# Mus musculus Ccl6 – C-C motif chemokine 6 [P27784]

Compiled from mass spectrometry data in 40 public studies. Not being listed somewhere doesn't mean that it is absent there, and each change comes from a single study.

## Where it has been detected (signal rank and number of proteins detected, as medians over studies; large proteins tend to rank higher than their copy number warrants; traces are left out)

* Paneth cells  rank 280 of 4600 (1 study)
* Paneth cells (Mus musculus with Salmonella enterica)  rank 330 of 4600 (1 study)
* cerebrospinal fluid  rank 600 of 1800 (1 study)
* liver-recruited macrophages  rank 950 of 4600 (1 study)
* bone marrow-derived dendritic cells  rank 850 of 2600 (1 study)
* bronchoalveolar lavage fluid  rank 740 of 1900 (2 studies, 300 to 1200)
* peritoneal macrophages  rank 1400 of 6800 (1 study)
* intestinal epithelial cells  rank 1500 of 7300 (1 study)
* blood myeloid cells  rank 1600 of 6000 (1 study)
* intestinal crypts  rank 1400 of 4100 (1 study)
* blood basophils  rank 1400 of 3700 (1 study)
* cecum  rank 1600 of 4200 (1 study)
* small intestine  rank 2200 of 6900 (1 study)
* distal colon  rank 2200 of 6000 (1 study)
* bone marrow-derived dendritic cells (Mus musculus with Murine coronavirus)  rank 1400 of 2600 (1 study)
* colon  rank 2100 of 4800 (5 studies, 1100 to 5500)
* small intestine epithelium  rank 2200 of 4900 (1 study)
* bone marrow monocytes  rank 2200 of 4100 (1 study)
* ileum  rank 2800 of 6100 (1 study)
* proximal colon  rank 2800 of 5900 (1 study)
* intestine  rank 3300 of 7800 (2 studies, 3000 to 3700)
* jejunum  rank 3800 of 7600 (2 studies, 1700 to 5900)
* CD8+ T cells  rank 3900 of 7700 (1 study)
* colon epithelium (Mus musculus with Citrobacter rodentium)  rank 4200 of 6300 (1 study)
* gonadal white adipocytes  rank 5000 of 7600 (1 study)
* lung  rank 5100 of 7900 (3 studies, 2100 to 6100)
* thoracic aorta  rank 5200 of 7900 (1 study)

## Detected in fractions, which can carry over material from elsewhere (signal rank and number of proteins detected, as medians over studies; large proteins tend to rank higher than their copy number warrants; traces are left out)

* bone marrow-derived dendritic cells, phagosomes  rank 560 of 2300 (1 study)
* bone marrow neutrophils, neutrophil extracellular traps (Mus musculus with SFTS virus)  rank 1200 of 4200 (1 study)

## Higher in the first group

* CCDC134 knockout vs control sgRen [Hoxb8-immortalized myeloid progenitors from C57BL/6 mice differentiated into macrophages in culture]: 1.5× (n=4)
* hymeglusin vs untreated control [mouse small intestinal organoids grown in culture]: 3.1× (n=3)
* CDAHFD vs regular chow [liver of mice]: 2.1× (n=6)
* CCl4 vs olive oil control [liver of male C57BL/6 mice]: 1.5× (n=3)
* cerulein-induced acute pancreatitis vs sham [pancreas of mice]: quantified only in AP (n=6)

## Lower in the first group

* MHV-A59 infection (16 h) vs mock [GM-CSF-induced bone marrow-derived dendritic cells from mice]: 3.1× (n=3)
* MHV-A59 infection (24 h) vs mock [GM-CSF-induced bone marrow-derived dendritic cells from mice]: 3.7× (n=3)
* LPS (10 ng/ml, 24 h) vs untreated [bone marrow-derived macrophages differentiated in vitro with M-CSF from C57BL/6J mice]: 2.4× (n=4)
* germ-free vs conventional microbiota [cecum of adult female C57BL/6J mice]: 2.8× (n=7)
* DSS colitis day 10 vs healthy [decellularized extracellular matrix of colon from mice]: 8.1× (n=5)
* medium from Atg7 knockout adipocytes vs medium from wild type adipocytes, both on high-fat diet [medium conditioned for 24 h by gonadal white adipose tissue adipocytes from high-fat-diet-fed mice]: 2.4× (n=4)
* wild-type Citrobacter rodentium infection vs uninfected [intestinal epithelial cells isolated from the colon of mice]: 1.6× (n=2)

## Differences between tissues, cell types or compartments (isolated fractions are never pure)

* CD11b-high vs CD11b-low precursors, both from control mice [Mus musculus bone marrow monocytes]: 1.9× higher (n=4)